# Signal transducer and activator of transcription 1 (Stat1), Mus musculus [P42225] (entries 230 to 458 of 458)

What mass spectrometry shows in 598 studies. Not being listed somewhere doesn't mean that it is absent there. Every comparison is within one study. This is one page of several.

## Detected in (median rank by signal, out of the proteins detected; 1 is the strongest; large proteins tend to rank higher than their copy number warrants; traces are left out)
• cortico-hippocampal neurons: #2500 of 3800 (1 study)
• CLU177 cells: #2600 of 4100 (1 study)
• neocortex: #3000 of 5100 (1 study)
• kidney tubules: #3400 of 6600 (1 study)
• cerebellum: #3300 of 6300 (6 studies, 2300 to 3900)
• Neuro-2a cells: #3600 of 7200 (2 studies, 2400 to 4800)
• LLC cells: #3100 of 5500 (1 study)
• anterior presomitic mesoderm: #3700 of 7500 (1 study)
• mIMCD-3 cells: #3100 of 5100 (2 studies, 2700 to 3400)
• embryonic stem cells: #3300 of 5600 (11 studies, middle half 2900 to 3400)
• MEF cells: #3100 of 5100 (1 study)
• neural progenitor cells: #3500 of 6300 (1 study)
• somites: #3800 of 7500 (1 study)
• primary myoblasts: #3500 of 6000 (1 study)
• striatum: #3600 of 6500 (5 studies, 1800 to 4900)
• soleus muscle: #3200 of 4900 (4 studies, 2600 to 3400)
• cardiac outflow tract: #3600 of 6200 (1 study)
• hepatoma cells: #4300 of 8600 (1 study)
• LM3 cells: #3600 of 5800 (1 study)
• forebrain excitatory neurons: #3300 of 4700 (1 study)
• gastruloids: #3400 of 5000 (1 study)
• CGR8 cells: #3700 of 6000 (1 study)
• posterior presomitic mesoderm: #4300 of 7400 (1 study)
• small cell lung cancer cells: #3800 of 5700 (1 study)
• pluripotent stem cells: #4600 of 7000 (1 study)
• primary neurons: #6100 of 9200 (1 study)

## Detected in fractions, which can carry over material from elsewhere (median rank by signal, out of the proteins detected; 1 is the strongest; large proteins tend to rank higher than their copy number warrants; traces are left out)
• primary myoblasts, cytoplasm: #260 of 3800 (1 study)
• brain endothelial cells, extracellular vesicles: #390 of 4900 (1 study)
• bone marrow neutrophils, neutrophil extracellular traps: #390 of 4600 (1 study)
• bone marrow, cytoplasm: #520 of 7300 (1 study)
• liver, extracellular matrix: #340 of 2800 (1 study)
• lung, extracellular vesicles: #330 of 2600 (1 study)
• bone marrow neutrophils, neutrophil extracellular traps (Mus musculus with SFTS virus): #480 of 4200 (1 study)
• splenic dendritic cells, plasma membrane: #290 of 1400 (1 study)
• induced regulatory T cells, cell surface: #430 of 2400 (1 study)
• T-cell blasts, exosomes: #630 of 3500 (1 study)
• brain microvessels, microvascular fragments: #1100 of 9100 (1 study)
• lung, nuclear extract: #1100 of 7400 (1 study)
• T-cell blasts, T-cell immunological synaptosomes: #710 of 3300 (1 study)
• liver, cytoplasm: #1000 of 6600 (1 study)
• liver, nuclear extract: #1100 of 6500 (1 study)
• bone marrow, membranes: #1200 of 8500 (1 study)
• liver, post-nuclear supernatant: #940 of 3800 (1 study)
• small intestinal epithelial cells, cytosol: #1100 of 4900 (1 study)
• heart, membranes: #1200 of 4900 (1 study)
• heart left ventricle, soluble fraction: #1300 of 5500 (1 study)
• mesothelial cells, cytosol: #1200 of 4200 (1 study)
• C2C12 cells, cytoplasm: #1700 of 6900 (1 study)
• kidney, nuclear extract: #2100 of 7200 (1 study)

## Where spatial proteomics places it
• cytosol: RAW264.7 cells
• cytoplasm: liver

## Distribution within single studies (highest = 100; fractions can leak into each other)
• liver 100, kidney 58, brain 44
• spleen 100, thymus 29, lung 8, kidney 1
• cultured microglia 100, microglia 11, BV-2 cells 8
• liver 100, kidney 63, brain 44
• spleen 100, small intestine 79, bone marrow 65, lung 62, down to heart 9
• dorsal spinal cord 100, sciatic nerve 28, dorsal root ganglion 26, paw skin 11
• fractions of neural stem cells: cytosol 100, whole 67, nucleus 20
• fractions of 4T1 cells: large extracellular vesicles 100, small extracellular vesicles 96, blebbisomes 65, motile vesicles 36, down to 2800 g pellet 23

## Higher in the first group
• blood plasma of haptoglobin-knockout mice; 12 days after Trypanosoma brucei brucei infection vs before infection, in haptoglobin-knockout mice: quantified only in Hp-/-, infected (n=3)
• cytoplasmic fraction of bone marrow cells from INR leukemic mice co-cultured with bone marrow endothelial cells; Compound 27 Elovl1 inhibitor (5 days) vs vehicle: 2x (n=3)
• membrane fraction of bone marrow cells from INR leukemic mice co-cultured with bone marrow endothelial cells; Compound 27 Elovl1 inhibitor (7 days) vs vehicle: 1.9x (n=3)
• GM-CSF-induced bone marrow-derived dendritic cells from mice; MHV-A59 infection (24 h) vs mock: 3.8x (n=3)
• bone marrow-derived macrophages from mice; LPS (24 h) vs untreated, wild type: 2.5x (n=3)
• bone marrow-derived macrophages from mice; LPS (48 h) vs untreated, wild type: 3.1x (n=3)
• conditioned medium (secretome) of cultured wild-type mouse bone marrow-derived macrophages; M1 polarisation vs M0, wild-type macrophages: 3.6x (n=4)
• conditioned medium (secretome) of cultured c-Rel knockout mouse bone marrow-derived macrophages; M1 polarisation vs M0, c-Rel knockout macrophages: 2.6x (n=4)
• bone marrow-derived macrophages differentiated in vitro with M-CSF from C57BL/6J mice; LPS (10 ng/ml, 24 h) vs untreated: 2.2x (n=4)
• bone marrow-derived macrophages from C57BL/6 mice differentiated in culture with M-CSF; LPS and IFN-gamma (M1-like) vs IL-4 (M2-like) polarisation: 2.1x (n=3)
• brains of adult mice; LPS vs vehicle: 1.6x (n=5)
• C2C12 mouse myotubes; sorafenib vs DMSO: 1.8x (n=3)
• cultured Kras-driven mouse cancer cells (PMXS vector control line); interferon gamma vs untreated: 2.6x (n=3)
• naive CD4 T cells sorted from lymph nodes of mice; Cct8 knockout vs wild type, resting: 1.9x (n=3)
• naive CD4 T cells sorted from lymph nodes of mice; Cct8 knockout vs wild type, activated 24 h: 2.1x (n=3)
• CD8 T cells sorted from lymph nodes of P14 TCR-transgenic mice after in vitro peptide stimulation; PD184352 (2 uM) vs no inhibitor, both GP33-stimulated for 24 h: 1.8x (n=3)
• colon of adult C57BL/6 mice; DSS-induced colitis vs healthy control: 1.8x (n=2)
• FFPE colon tissue of mice; DSS colitis vs untreated: 4.2x (n=3)
• decellularized extracellular matrix of colon from mice; DSS colitis day 10 vs healthy: 2.4x (n=5)
• isolated colonic epithelial cells of mice; Citrobacter rodentium infection (14 days) vs uninfected, in Dhps floxed mice: 2.8x (n=4)
• isolated colonic epithelial cells of mice; Citrobacter rodentium infection (14 days) vs uninfected, in epithelial Dhps-deleted mice: 4x (n=3)
• corpus callosum of mice; lysolecithin lesion at 7 dpi vs no injection: 3.6x (n=4)
• corpus callosum of mice; lysolecithin lesion at 14 dpi vs no injection: 5.7x (n=5)
• distal colon of mice; treated vs untreated: 3.2x (n=8)
• mouse embryonic fibroblasts and early iPSC colonies during reprogramming with Yamanaka factors; CYLD-deficient vs wild-type, day 3 of reprogramming: 1.7x (n=3)
• immortalized mouse embryonic fibroblasts; Clpp knockout vs control, both with non-targeting siRNA: 2.7x (n=3)
• immortalized mouse embryonic fibroblasts; Clpp knockout plus Lonp1 knockdown vs control: 2.1x (n=3)
• mouse EPP2 pancreatic cancer cells with doxycycline-induced Cas9; Ctu1 knockout vs control, both DMSO: 1.7x (n=5)
• mouse EPP2 pancreatic cancer cells with doxycycline-induced Cas9; Elp3 knockout vs control, both DMSO: 1.8x (n=5)
• mouse EPP2 pancreatic cancer cells with doxycycline-induced Cas9; Ctu1 knockout vs control, both with 50 nM rapamycin: 1.7x (n=5)
• mouse EPP2 pancreatic cancer cells with doxycycline-induced Cas9; Elp3 knockout vs control, both with 50 nM rapamycin: 1.8x (n=5)
• forepaws of mice; RDEB vs wild type, 3-4 weeks old: 3x (n=3)
• forepaws of mice; RDEB vs wild type, 10 weeks old: 7.1x (n=3)
• organotypic hippocampal slice cultures from C57BL/6 mouse pups; Sindbis-eGFP vector (72 h) vs PBS injection: quantified only in Sindbis 72 h (n=6)
• hippocampus of mice; anti-GluN1 autoantibody treatment vs control: 2x (n=10)
• hippocampus of mice; 5xFAD vs wild type: 1.6x (n=6)
• neutrophils differentiated from mouse Hoxb8 cells for 4 days vs mouse Hoxb8 cell-derived progenitors, before differentiation; day 4 neutrophils vs day 0 progenitors, control cells: 4.6x (n=3)
• immortalized adult-derived mouse microglial (IMG) cells; LPS (24 h) vs untreated, in wild type cells: 4x (n=3)
• immortalized adult-derived mouse microglial (IMG) cells; LPS (24 h) vs untreated, in Kdm5b knockout cells: 3.2x (n=3)
• immortalized bone-marrow-derived macrophages from mice; Pam3CSK4 (100 ng/mL, 6 h) vs untreated: 1.7x (n=3)
• immortalized bone-marrow-derived macrophages from mice; extracellular Kdo2-lipid A (1 ng/mL, 24 h) vs untreated: 1.9x (n=3)
• immortalized bone-marrow-derived macrophages from mice; transfected Kdo2-lipid A (1 ng/mL, 24 h) vs untreated: 1.9x (n=3)
• immortalized bone-marrow-derived macrophages from mice; Pam3CSK4 priming then transfected Kdo2-lipid A vs untreated: 2.5x (n=3)
• immortalized bone-marrow-derived macrophages from mice; Pam3CSK4 priming then transfected lipid IVa vs untreated: 1.6x (n=3)
• immortalized mouse macrophages with CRISPR MARCKS knockout; LPS (24 h) vs untreated, in MARCKS knockout cells: 1.8x (n=3)
• intestinal epithelial cells isolated from the colon of mice; wild-type Citrobacter rodentium infection vs uninfected: 2.7x (n=2)
• intestinal epithelial cells isolated from the colon of mice; infection with Citrobacter rodentium lacking Map and EspF vs uninfected: 2.3x (n=2)
• mini-gut organoids grown from mouse Lgr5+ intestinal stem cells in Matrigel; differentiated enterocyte-like state (Wnt inhibition with IWP-2) vs crypt-like state (Wnt stimulation with CHIR99021): 1.6x (n=3)
• mini-gut organoids grown in Matrigel from mouse Lgr5+ intestinal stem cells; differentiated (Wnt inhibition, IWP-2) vs crypt-like (Wnt stimulation, CHIR99021): 1.7x (n=3)
• J774.2 mouse macrophage cells; Mycobacterium tuberculosis infection (MOI 5, 24 h) vs uninfected: 2x (n=3)
• kidney of C57BL/6J mice; 4 weeks vs 1 week of age: 1.7x (n=10)
• kidney of adult male C57BL/6 mice; sepsis-associated acute kidney injury vs sepsis without kidney injury, both 24 h after LPS: 1.9x (n=6)
• kidney of mice with hepatocyte-specific Uox deletion and control mice; liver-specific Uox knockout vs control: 2.1x (n=6)
• mouse kidney medullary (KM) cells; ethanol vs untreated, in wild-type cells: quantified only in WT EtOH (n=3)
• mouse kidney medullary (KM) cells; ethanol vs untreated, in Bbs4 knockout cells: quantified only in Bbs4 KO EtOH (n=3)
• whole lenses of postnatal day 1 C57BL/6J mice vs whole lenses of embryonic day 15.5 C57BL/6J mice; postnatal day 1 vs embryonic day 15.5, wild type: 1.7x (n=3)
• livers of 5-week-old HyD-LIR flox/flox mice; hepatocyte-specific HyD-LIR-Venus expression (Alb-Cre) vs HyD-LIR flox/flox control without Cre: 1.9x
• liver of mice; CDAHFD vs regular chow: 1.6x (n=6)
• liver of male C57BL/6 mice; CCl4 vs olive oil control: 1.4x (n=3)
• liver of mice; HPRT1 DsiRNA lipid nanoparticles vs no lipid nanoparticles, wild type: 7.7x (n=3)
• liver of mice; HPRT1 DsiRNA lipid nanoparticles vs no lipid nanoparticles, LDLR knockout: 9.2x (n=3)
• liver of adult male C57BL/6J mice; high-fat diet vs normal chow diet: 1.6x (n=2)
• livers of adult female mice after 24 h fasting; hepatocyte Tsc1 knockout with RagA GTP vs wild type: 1.3x (n=4)
• liver of mice; advanced NASH (fibrotic) vs normal: 2x (n=8)
• liver of Ldlr-deficient mice; high-fat diet vs regular chow diet, 6 months: 2.6x (n=6)
• liver of mice; old (19-21 months) vs young adult (3-4 months): 1.7x (n=5)
• liver of adult mice fed a high-fat, high-fructose, high-cholesterol (HFFC) diet; arachidonic acid-rich ARASCO oil diet vs standard HFFC diet, in Faah S268D knock-in mice: 1.5x (n=7)
• cytoplasmic fraction of livers from 3-month-old C57BL/6 mice; hepatocyte-specific Atg7 knockout vs control: 2.9x
• liver of adult mice; ACE2 knockout vs wild type: 1.5x (n=4)
• lungs of 22-week-old C57BL/6J mice; H5N1 NS1 mutant (4 d) vs mock: quantified only in H5N1 NS1 4 d (n=3)
• lungs of 22-week-old C57BL/6J mice; H5N1 NS1 mutant (7 d) vs mock: quantified only in H5N1 NS1 7 d (n=3)
• lung of adult male C57BL/6 mice; LPS vs saline control: 1.8x (n=3)
• mouse macrophages in culture; Neisseria OMVs (50 µg/mL, 24 h) vs PBS: 4x (n=3)
• macrophages differentiated in culture from mouse Hoxb8 progenitors with M-CSF; LPS (100 ng/ml, 24 h) vs untrained: 3.9x (n=4)
• macrophages differentiated in culture from mouse Hoxb8 progenitors with M-CSF; poly(I:C) (10 µg/ml, 24 h) vs untrained: 4.5x (n=4)
• matrix vesicles isolated from extracellular matrix of MC3T3-E1 mouse osteoblast cultures; day 21 vs day 7 of osteogenic differentiation: 2.2x (n=3)
• CD11b-positive microglia isolated from cerebrum of mice; APP NL-G-F knock-in vs wild type, 6 months old: 1.9x (n=3)
• CD11b-positive microglia isolated from cerebrum of mice; APP NL-G-F knock-in vs wild type, 12 months old: 2.5x (n=3)
• FACS-sorted microglia from brains of adult C57BL/6 mice; human P301L tau AAV vs control AAV, without prior alcohol: 2.9x (n=15)
• oocyte-like cells (mini-oocytes) induced in culture from mouse embryonic stem cells vs fully grown oocytes collected from ovaries of mice; 4F mini-oocytes (day 21) vs in vivo fully grown oocytes: 3.2x (n=3)
• oocyte-like cells (mini-oocytes) induced in culture from mouse embryonic stem cells vs fully grown oocytes collected from ovaries of mice; 8F mini-oocytes (day 21) vs in vivo fully grown oocytes: 4.3x (n=3)
• MutuDC dendritic cell line from mouse; CpG vs mock: 2.6x (n=3)
• MutuDC dendritic cell line from mouse; bafilomycin A1 vs mock: 1.6x (n=3)
• neural retina of mice at postnatal day 18; rd10 (vehicle-treated) vs normal C57BL/6J: 3.5x (n=4)
• oocytes isolated from mouse ovaries; postnatal day 10 vs day 5: 2.8x (n=6)
• pancreas of mice; cerulein-induced acute pancreatitis vs sham: 1.7x (n=6)
• primary hepatocytes isolated from liver of adult male C57BL/6NTac mice and 2D-cultured vs liver of adult male C57BL/6NTac mice; 24 h 2D culture of primary hepatocytes vs whole liver: 2.2x (n=8)
• proximal colon of mice; treated vs untreated: 3.1x (n=8)
• mouse RAW264.7 macrophage cell line; IFN-γ and LPS (24 h) vs untreated: 3.3x (n=3, technical repeats)
• phagosomes isolated from RAW264.7 mouse macrophages; IFN-γ activation vs resting: 7.2x (n=3)
• RAW264.7-Dox-Cas9 mouse macrophage cells with Cas9 induced by doxycycline; LPS vs untreated, in ROSA control knockout cells: 4x (n=3)
• neural retina of mice; AdipoR1 knockout vs wild type: 2.5x (n=6)
• retinas of adult C57BL/6J mice; Rho P23H/WT retinitis pigmentosa model vs wild type: 1.6x (n=8)
• spleen of C57BL/6J mice; 4 weeks vs 1 week of age: 3.3x (n=10)
• testis of 11-month-old male mice; human aromatase overexpression (AROM+) vs wild type: 2.8x (n=3)
• testes of adult mice; Mov10l1 conditional knockout vs littermate control: 1.7x (n=5)
• in vitro polarised CD4+ T cells from spleen and lymph nodes of mice; pathogenic Th2 (TSLP + anti-GITR) vs classical Th2 polarisation, in HDAC1 knockout cells: 1.4x (n=4)

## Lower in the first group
• secreted proteins in concentrated culture supernatant of mouse 9091 pancreatic cancer cells; trametinib plus nintedanib (3 days) vs untreated: 2x (n=3)
• secreted proteins in concentrated culture supernatant of mouse 9091 pancreatic cancer cells; trametinib plus nintedanib (7 days) vs untreated: 2.9x (n=3)
• primary B cells from mouse lymph nodes; activated vs naive: 1.9x (n=3)
• bone marrow-derived macrophages differentiated in vitro with M-CSF from C57BL/6J mice; LPS plus dexamethasone vs LPS alone (24 h): 1.5x (n=4)
• mouse C3H10T1/2 cells; Acly shRNA knockdown vs control: 5.3x (n=3)
• primary CD4+ T cells from mice transduced with an empty vector; CD3/CD28 activation for 48 h vs non-stimulated, empty vector: 1.9x (n=4)
• EpCAM+ colonic epithelial cells sorted from distal colon of C57BL/6 mice; C. rodentium-attached vs non-attached cells, CRM12 infection at 6 dpi: 1.5x (n=3)
• immortalized mouse embryonic fibroblasts; Lonp1 siRNA knockdown (48 h) vs non-targeting siRNA: 1.6x (n=3)
• mouse embryonic stem cells (E14TG2a) differentiated towards epiblast-like cells; 48 h of epiblast-like cell induction vs untreated: 6.3x (n=4)
• mouse embryonic stem cells (E14TG2a) differentiated towards epiblast-like cells; 72 h of epiblast-like cell induction vs untreated: 14x (n=4)
• female 1.8 XX mouse embryonic stem cells; XO vs XX wild type: 1.6x (n=6)
• female 1.8 XX mouse embryonic stem cells; Klhl13 and Dusp9 heterozygous deletion vs XX wild type: 1.9x (n=6)
• epiblast-like cells differentiated for 48 h from mouse J1 embryonic stem cells vs naive mouse J1 embryonic stem cells cultured in 2i/LIF; epiblast-like cells (48 h differentiation) vs naive embryonic stem cells, both wild type: 2.1x (n=3)
• mouse embryonic stem cell-derived gastruloids; 72 h vs 0 h: 1.8x (n=3)
• mouse embryonic stem cell-derived gastruloids; 48 h vs 0 h: 2x (n=3)
• mouse embryonic stem cell-derived gastruloids; 96 h vs 0 h: 2.1x (n=3)
• mouse embryonic stem cell-derived gastruloids; 120 h vs 0 h: 1.9x (n=3)
• heart tissue of adult mice (db/m or db/db, C57BLKS/J background); db/db diabetes vs lean db/m, both treated with AAV9-GFP: quantified only in db/m + GFP (n=4)
• mouse Hepa1-6 hepatoma cells; 6-AN/Cys@ZIF-8 (24 h) vs untreated: 1.7x (n=4)
• mouse HL-1 cardiomyocyte cells; hypoxia (10% O2) 24 h vs normoxia: 1.8x (n=3)
• mouse HL-1 cardiomyocyte cells; hypoxia (10% O2) 48 h vs normoxia: 2.1x (n=3)
• immortalized bone-marrow-derived macrophages from mice; extracellular lipid IVa vs extracellular Kdo2-lipid A (1 ng/mL, 24 h): 1.8x (n=3)
• laser-microdissected villi of the ileum of adult C57BL mice; alcohol-containing diet vs pair-fed control diet: 4.1x (n=7)
• whole lenses of postnatal day 1 C57BL/6J mice; K6W-Ub transgenic vs wild type, at postnatal day 1: 1.4x (n=3)
• liver of mice; Suox knockout vs wild type: 2.4x (n=5)
• mouse MBEC4 brain microvascular endothelial cells; low arginine vs normal arginine medium, both with DMSO: 1.5x (n=3)
• mouse embryonic fibroblast (MEF) cells; osmotic stress (sucrose 450 mosm/L, 24 h) vs control medium, both Bpgm knockdown: 2.6x (n=5)
• naive CD4+ T cells purified from spleens of mice; 24 h activation with anti-CD3/CD28 vs resting, young mice: 2.4x (n=3)
• sorted blood reticulocytes of mice; Ypel5 conditional knockout vs wild type: 1.6x (n=3)
• sorted blood reticulocytes of mice; Ube2h conditional knockout (Vav1-Cre) vs wild type: 1.5x (n=3)
• sorted male germ cells from mouse testis; zygotene vs leptotene spermatocytes: 1.8x (n=3)
• flow-sorted splenic CD4+ T cells from Plasmodium chabaudi-infected mice at day 6 of infection; activated (CD11a-positive) vs control (CD11a-negative) CD4+ T cells, in wild-type mice: 3x (n=3)
• flow-sorted splenic CD4+ T cells from Plasmodium chabaudi-infected mice at day 6 of infection; activated (CD11a-positive) vs control (CD11a-negative) CD4+ T cells, in P2rx7 knockout mice: 3.1x (n=3)

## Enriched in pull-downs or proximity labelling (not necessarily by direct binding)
• Strep-Tactin pull-downs from short-term expanded primary CD4+ T cells of mice; CD5-OST pull-down vs wild-type control pull-down, not stimulated: 2.3x (n=3)
• Strep-Tactin pull-downs from short-term expanded primary CD4+ T cells of mice; CD5-OST pull-down vs wild-type control pull-down, anti-CD3 and anti-CD4 stimulation for 30 s: 2x (n=3)
• Strep-Tactin pull-downs from short-term expanded primary CD4+ T cells of mice; CD5-OST pull-down vs wild-type control pull-down, anti-CD3 and anti-CD4 stimulation for 300 s: 2.1x (n=3)
• anti-FLAG pull-downs from conditionally immortalized mouse podocytes (hsMPs) expressing 3XFLAG-tagged protein; 3XFLAG-YAP pull-down vs 3XFLAG-Ruby pull-down: 4.3x (n=5)
• anti-FLAG pull-downs from conditionally immortalized mouse podocytes (hsMPs) expressing 3XFLAG-tagged protein; 3XFLAG-TAZ pull-down vs 3XFLAG-Ruby pull-down: 6.6x (n=5)
• streptavidin BioID pull-downs from doxycycline-induced BirA* fusion-expressing mouse RAW 264.7 macrophages; STAT1-BirA* vs BirA*-NLS control, untreated: 270x (n=3)
• streptavidin pull-downs of APEX2-biotinylated proteins from the striatum of adult mice with Anxa1-Cre-targeted dopamine axons; Anxa1-Cre APEX2 pull-down vs Cre-negative control, Lrrk2 G2019S vehicle: 9.8x (n=3)
• streptavidin pull-downs of APEX2-biotinylated proteins from the substantia nigra pars compacta of adult mice with Anxa1-Cre-targeted dopamine neurons; Anxa1-Cre APEX2 pull-down vs Cre-negative control, Lrrk2 G2019S vehicle: quantified only in G2019S vehicle (n=3)

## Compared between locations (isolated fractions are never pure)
• extracellular vesicles from mouse 4T1 breast cancer cells; MoVes vs small EVs: 2.3x lower (n=3)
• extracellular vesicles from mouse 4T1 breast cancer cells; MoVes vs large EVs: 3.1x lower (n=3)
• Mus musculus bone marrow monocytes; CD11b-high vs CD11b-low precursors, both from control mice: 1.6x higher (n=4)
• Mus musculus; isolated brain endothelial cells vs full brain tissue: 3.6x higher (n=4)
• Salmonella-infected cecal mucosa of adult C57BL/6 mice, laser-capture microdissected, day 3 after infection; FnBPA5-positive vs FnBPA5-negative regions: 2x higher (n=4)
• Mus musculus; cTECs vs mTECs: 1.3x higher (n=3)
• Mus musculus; dorsal spinal cord vs dorsal root ganglia: 3.9x higher (n=6)
• Mus musculus; villi vs crypts, both pair-fed: 2.1x higher (n=7)
• Mus musculus; kidney vs brain: 1.4x higher (n=2)
• Mus musculus nuclear extract; kidney vs liver, ZT4: 2.6x lower (n=3)
• Mus musculus nuclear extract; kidney vs liver, ZT7: 2.1x lower (n=3)
• Mus musculus nuclear extract; kidney vs liver, ZT10: 1.9x lower (n=3)
• Mus musculus; abscess vs cortex, 4 days post infection: 5.9x higher (n=3)
• Mus musculus; liver vs brain: 2.3x higher (n=2)
• Mus musculus; lung vs kidney: 7.9x higher (n=3)
• mouse neural stem cells; nucleus vs whole cell input: 3.3x lower (n=4)
• mouse neural stem cells; nucleus vs cytosol: 5x lower (n=4)
• Mus musculus T-cell blasts; exosomes vs parental cell lysate: 4x lower (n=3)
• Mus musculus T-cell blasts; TIS vs parental cell lysate: 2x lower (n=3)
• Mus musculus T-cell blasts; exosomes vs parental cell lysate: 2.2x lower (n=3)
• Mus musculus T-cell blasts; CD8+ vs CD4+ T-cell blast lysate: 2.3x higher (n=3)
• Mus musculus; thymus vs spleen: 3.5x lower (n=3)

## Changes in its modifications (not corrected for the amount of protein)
• S727 phosphorylation (P42225): 3T3-L1 adipocytes differentiated in culture from fibroblasts; insulin stimulation vs no insulin, both untreated: 2.5x higher (n=4)
• S727 phosphorylation (P42225): mouse 3T3-L1 adipocytes differentiated in culture; insulin (100 nM, 10 min) vs no insulin, in control cells: 2.7x higher (n=6)
• S727 phosphorylation (P42225): mouse 3T3-L1 adipocytes differentiated in culture; insulin (100 nM, 10 min) vs no insulin, in dexamethasone-treated cells: 3x higher (n=4)
• S727 phosphorylation (P42225): mouse 3T3-L1 adipocytes differentiated in culture; insulin (100 nM, 10 min) vs no insulin, in TNF-treated cells: 2.4x higher (n=4)
• S727 phosphorylation (P42225): mouse 3T3-L1 adipocytes differentiated in culture; insulin (100 nM, 10 min) vs no insulin, in antimycin A-treated cells: 3x higher (n=4); this study has 4 more such comparisons
• S727 phosphorylation (P42225): mouse NMuMG mammary epithelial cells stably expressing the indicated construct; full-length Fgfr2 overexpression vs GFP: 2.5x higher (n=4)
• S727 phosphorylation (P42225): mouse NMuMG mammary epithelial cells stably expressing the indicated construct; Fgfr2 lacking exon 18 overexpression vs GFP: 2.4x higher (n=4)
• S727 phosphorylation (P42225): mouse NMuMG mammary epithelial cells stably expressing the indicated construct; Fgfr2 lacking exon 18 fused to Bicc1 vs full-length Fgfr2 fused to Bicc1: 2.5x higher (n=3)
• Y701 phosphorylation (P42225): mouse NMuMG mammary epithelial cells stably expressing the indicated construct; Fgfr2 lacking exon 18 fused to Bicc1 vs full-length Fgfr2 fused to Bicc1: 2.5x higher (n=3)